== pyrAB Carbamoyl phosphate synthase pyrimidine-specific large chain, Bacillus subtilis [P25994] ==

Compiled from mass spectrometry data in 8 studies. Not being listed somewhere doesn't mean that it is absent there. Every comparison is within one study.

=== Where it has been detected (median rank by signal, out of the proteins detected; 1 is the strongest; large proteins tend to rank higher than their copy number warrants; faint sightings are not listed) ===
* pellicle biofilm [#54 of 2500 (1 study)]
* cultured cells [#70 of 1700 (4 studies, 44 to 610)]

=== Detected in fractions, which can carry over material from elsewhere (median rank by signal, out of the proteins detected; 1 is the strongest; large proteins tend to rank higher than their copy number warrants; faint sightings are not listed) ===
* cultured cells, cytosol [#200 of 930 (2 studies, 150 to 250)]

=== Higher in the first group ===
* 3% ethanol (60 min) vs untreated, in Bacillus subtilis PY79 wild-type cells: 2.3x (n=3)
* 3% ethanol (60 min) vs untreated, in stressosome deletion strain, in Bacillus subtilis PY79 cells with clean deletion of rsbRA-rsbS and all other stressosome components: 2.5x (n=3)
* 3% ethanol (60 min) vs untreated, in rsbRA/rsbS stop-codon strain, in Bacillus subtilis PY79 cells with stop codons in rsbRA and rsbS and deletion of other stressosome components: 4.8x (n=3)

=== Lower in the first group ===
* transition phase vs late exponential phase, wild type, in Bacillus subtilis 168 cells grown in LB: 2x (n=4)
* transition phase vs late exponential phase, ymcA deletion, in Bacillus subtilis 168 cells grown in LB: 1.8x (n=4)
* transition phase vs late exponential phase, (p)ppGpp0 mutant, in Bacillus subtilis 168 cells grown in LB: 1.7x (n=4)